Splicing factor 1 (SF1), Macaca mulatta

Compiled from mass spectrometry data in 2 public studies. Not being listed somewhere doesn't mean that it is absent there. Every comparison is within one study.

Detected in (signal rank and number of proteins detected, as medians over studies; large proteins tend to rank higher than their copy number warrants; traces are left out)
- aortic arch — rank 1900 of 4800 (1 study)
- thymus — rank 4300 of 6800 (1 study)
- spleen — rank 4300 of 6400 (1 study)

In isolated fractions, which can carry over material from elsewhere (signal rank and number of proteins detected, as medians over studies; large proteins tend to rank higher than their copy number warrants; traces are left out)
- prefrontal cortex, heat-stable fraction — rank 180 of 1200 (1 study)